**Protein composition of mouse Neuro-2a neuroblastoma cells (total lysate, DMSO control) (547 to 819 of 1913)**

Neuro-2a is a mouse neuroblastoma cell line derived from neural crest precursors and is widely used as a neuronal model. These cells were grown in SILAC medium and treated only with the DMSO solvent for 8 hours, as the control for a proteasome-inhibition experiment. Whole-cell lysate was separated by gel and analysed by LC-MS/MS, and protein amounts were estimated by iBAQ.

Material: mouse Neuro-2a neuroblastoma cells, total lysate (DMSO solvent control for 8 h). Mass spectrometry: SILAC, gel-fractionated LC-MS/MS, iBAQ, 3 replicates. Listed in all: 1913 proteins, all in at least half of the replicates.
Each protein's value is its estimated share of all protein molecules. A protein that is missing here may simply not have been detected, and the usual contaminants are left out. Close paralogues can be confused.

547. Arpc3 — 0.019%
548. Psmb4 — 0.019%
549. Glrx5 — 0.018%
550. Snx3 — 0.018%
551. Mrto4 — 0.018%
552. Fdps — 0.018%
553. Anp32e — 0.018%
554. Aldh9a1 — 0.018%
555. Mapk1 — 0.018%
556. Ilf2 — 0.018%
557. Eif4b — 0.018%
558. Csnk2b — 0.018%
559. Dlst — 0.018%
560. Cox5b — 0.018%
561. Hadh — 0.018%
562. Eif3a — 0.018%
563. Pycr3 — 0.018%
564. Bri3bp — 0.018%
565. Htra2 — 0.018%
566. Pdap1 — 0.018%
567. Por — 0.017%
568. Acadl — 0.017%
569. Srsf10 — 0.017%
570. Tppp3 — 0.017%
571. Ddx3x/D1Pas1 — 0.017%
572. Lrpprc — 0.017%
573. Sgta — 0.017%
574. Eif3e — 0.017%
575. Nup85 — 0.017%
576. Dnajb11 — 0.017%, detected in 2 of 3
577. Rab1b — 0.017%
578. Vat1l — 0.017%
579. Wars1 — 0.017%
580. Echs1 — 0.017%
581. Atp5pf — 0.017%
582. Got1 — 0.017%
583. Rad23b — 0.017%, detected in 2 of 3
584. Hsd17b10 — 0.017%
585. Uba1 — 0.017%
586. Tuba1b/Tuba4a — 0.017%
587. U2af1 — 0.017%, detected in 2 of 3
588. Atp6v1b2 — 0.016%
589. Cox7a2l — 0.016%
590. Snrpn/Snrpb — 0.016%
591. Trim28 — 0.016%
592. Pgls — 0.016%
593. Emc7 — 0.016%
594. Mrpl12 — 0.016%, detected in 2 of 3
595. Arpc2 — 0.016%
596. Cox6b1 — 0.016%
597. Slc25a12 — 0.016%
598. Ndufa2 — 0.016%
599. Copz1 — 0.016%
600. Oat — 0.016%
601. Eif3g — 0.016%
602. Micos13 — 0.016%
603. Txnl1 — 0.016%
604. Them6 — 0.016%
605. S100a10 — 0.016%, detected in 2 of 3
606. Ephx1 — 0.016%
607. Acsl4 — 0.016%
608. Apoo — 0.016%
609. Tpm4 — 0.016%
610. Ssb — 0.016%
611. Mmgt1 — 0.016%
612. Sdhc — 0.016%
613. Get3 — 0.016%
614. Ruvbl1 — 0.016%
615. Lamtor1 — 0.015%
616. Psmd11 — 0.015%
617. Lman2 — 0.015%
618. Psme3 — 0.015%
619. Gls — 0.015%
620. Plcxd3 — 0.015%
621. Bcat1 — 0.015%
622. Cth — 0.015%
623. Lnpk — 0.015%
624. Pam16 — 0.015%
625. Gng2 — 0.015%
626. Actn1 — 0.015%
627. Cend1 — 0.015%, detected in 2 of 3
628. Arl6ip1 — 0.015%, detected in 2 of 3
629. Derl1 — 0.015%
630. Ptrh2 — 0.015%
631. Tra2b — 0.015%, detected in 2 of 3
632. Rbx1 — 0.015%
633. Slc16a3 — 0.015%
634. Glipr2 — 0.015%
635. Qdpr — 0.015%
636. Atp6v0d1 — 0.015%
637. Sdcbp — 0.015%
638. Eif3d — 0.015%
639. Timm8b — 0.014%
640. Mrps7 — 0.014%
641. Gstm1 — 0.014%
642. Pgrmc2 — 0.014%
643. Lbr — 0.014%
644. Psmc5 — 0.014%
645. Myg1 — 0.014%
646. Agk — 0.014%
647. Atad3a — 0.014%
648. H2-K1 — 0.014%
649. Uchl5 — 0.014%
650. Acp1 — 0.014%, detected in 2 of 3
651. Golt1b — 0.014%
652. Eif4g1 — 0.014%
653. Pafah1b2 — 0.014%
654. Tomm22 — 0.014%
655. Ndufa9 — 0.013%
656. Tsfm — 0.013%
657. Gstm5 — 0.013%
658. Ahsa1 — 0.013%
659. Nipsnap1 — 0.013%
660. U2af2 — 0.013%
661. Ogdh — 0.013%
662. G6pdx — 0.013%
663. Tomm70 — 0.013%
664. Rpl39 — 0.013%, detected in 2 of 3
665. Erp44 — 0.013%
666. Atp2a2 — 0.013%
667. Ak1 — 0.013%
668. Dhx15 — 0.013%
669. Pfdn1 — 0.013%
670. Ndufs3 — 0.013%
671. Edf1 — 0.013%, detected in 2 of 3
672. Lamp1 — 0.013%
673. Decr1 — 0.013%
674. Pin1 — 0.013%
675. Rangap1 — 0.013%
676. Hp1bp3 — 0.013%
677. Srprb — 0.013%
678. Mapre1 — 0.013%
679. Psmb7 — 0.013%
680. Pdcd5 — 0.013%
681. Ier3ip1 — 0.013%
682. Bax — 0.012%
683. Eci1 — 0.012%
684. Tars1 — 0.012%
685. Cavin2 — 0.012%
686. Ube2v2 — 0.012%
687. Arl3 — 0.012%
688. Tubb2b — 0.012%
689. Plec — 0.012%
690. Septin7 — 0.012%
691. Pck2 — 0.012%
692. Tmx1 — 0.012%
693. Dynlrb1 — 0.012%, detected in 2 of 3
694. Impdh2 — 0.012%
695. Dnpep — 0.012%
696. Sdha — 0.012%
697. Gaa — 0.012%
698. Septin9 — 0.012%
699. Snap25 — 0.012%
700. Cisd2 — 0.012%
701. Rbm8a — 0.012%
702. C1qbp — 0.012%
703. Aldh1l2 — 0.012%
704. Vps29 — 0.012%, detected in 2 of 3
705. Timm8a1 — 0.012%
706. Lsm6 — 0.012%, detected in 2 of 3
707. Hdac1/Hdac2 — 0.012%
708. Nutf2 — 0.012%, detected in 2 of 3
709. Nmt1 — 0.012%
710. Gar1 — 0.012%
711. Psmd2 — 0.012%
712. Lmf2 — 0.012%
713. Naca — 0.012%
714. Tpr — 0.012%
715. Cotl1 — 0.012%
716. Pfkp — 0.011%
717. Top2a — 0.011%
718. Lrrc47 — 0.011%
719. Abcb6 — 0.011%
720. Iqgap1 — 0.011%
721. Hmox2 — 0.011%
722. Psmc2 — 0.011%
723. Eif3i — 0.011%
724. Plod1 — 0.011%
725. Akap12 — 0.011%
726. Mpc1 — 0.011%, detected in 2 of 3
727. Clpp — 0.011%
728. Dars1 — 0.011%
729. Calu — 0.011%
730. Nfu1 — 0.011%
731. Apex1 — 0.011%
732. Hm13 — 0.011%
733. Tmem59 — 0.011%
734. Glud1 — 0.011%
735. Ndufc2 — 0.011%
736. Dnph1 — 0.011%, detected in 2 of 3
737. Rrs1 — 0.011%
738. Psmc6 — 0.011%
739. Sfxn1 — 0.011%
740. Septin11 — 0.011%
741. Bag6 — 0.011%
742. Nsfl1c — 0.011%
743. Srp14 — 0.011%
744. Ppp2ca/Ppp2cb — 0.011%
745. Cenpv — 0.011%, detected in 2 of 3
746. Pdcd6 — 0.011%
747. Glrx3 — 0.011%
748. Sec61a1 — 0.01%
749. Slc25a1 — 0.01%
750. Caprin1 — 0.01%
751. Adsl — 0.01%
752. Bdh1 — 0.01%
753. Cd47 — 0.01%
754. Slc1a5 — 0.01%
755. Slc25a10 — 0.01%
756. Anxa4 — 0.01%
757. Emc3 — 0.01%
758. Tnpo1 — 0.01%
759. Gsr — 0.01%
760. Ube2k — 0.01%
761. Paics — 0.01%
762. Cbr1 — 0.01%
763. Mthfd1l — 0.01%
764. Mcm5 — 0.0099%
765. Lman1 — 0.0099%
766. Hprt1 — 0.0099%, detected in 2 of 3
767. Tpd52l2 — 0.0099%
768. Eif3m — 0.0099%
769. Nudt5 — 0.0098%
770. Nop16 — 0.0098%
771. Mrpl23 — 0.0098%
772. Eif3l — 0.0098%
773. Tbca — 0.0098%
774. Trnt1 — 0.0097%
775. Api5 — 0.0097%
776. Atp6v0a1 — 0.0097%
777. Akr7a2 — 0.0097%
778. Ccdc167 — 0.0096%, detected in 2 of 3
779. Slc25a11 — 0.0096%
780. Xpo1 — 0.0096%
781. Emd — 0.0095%
782. Pdlim3 — 0.0095%
783. Elob — 0.0095%, detected in 2 of 3
784. Mthfd1 — 0.0095%
785. Shmt1 — 0.0094%
786. Psma4 — 0.0094%
787. Dnaja2 — 0.0094%
788. Aldh2 — 0.0094%
789. Timm44 — 0.0093%
790. Lars1 — 0.0093%
791. Dctn2 — 0.0093%
792. Hebp1 — 0.0093%, detected in 2 of 3
793. Scamp3 — 0.0093%
794. Psmd3 — 0.0093%
795. Mtap — 0.0092%
796. Psmd7 — 0.0092%
797. Slc38a2 — 0.0092%
798. Iars1 — 0.0092%
799. Dync1h1 — 0.0091%
800. Eif3h — 0.0091%
801. Sf3a2 — 0.0091%
802. Dbn1 — 0.0091%
803. Esyt1 — 0.0091%
804. Crmp1 — 0.0091%
805. Luc7l2 — 0.009%
806. Exosc4 — 0.009%
807. Gps1 — 0.009%
808. Cars1 — 0.009%
809. Eif3j2/Eif3j1 — 0.0089%
810. Uggt1 — 0.0089%
811. Septin2 — 0.0089%
812. Ppp1cc — 0.0088%
813. Rfc5 — 0.0088%
814. Reep6 — 0.0088%
815. Srsf6 — 0.0088%
816. Aimp2 — 0.0088%
817. Rtcb — 0.0087%
818. Kgd4 — 0.0087%
819. Tamm41 — 0.0087%